## NUP85 (Nuclear pore complex protein Nup85), Chlorocebus sabaeus

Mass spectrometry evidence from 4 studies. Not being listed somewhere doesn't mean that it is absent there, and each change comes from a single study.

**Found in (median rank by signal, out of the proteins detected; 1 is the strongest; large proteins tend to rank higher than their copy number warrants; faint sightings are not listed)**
Vero E6 cells | #1000 of 5100 (2 studies, 810 to 1200)
Vero E6 cells (Chlorocebus sabaeus with Severe acute respiratory syndrome coronavirus 2) | #1200 of 4400 (3 studies, 880 to 2500)
COS-7 cells | #3000 of 7900 (1 study)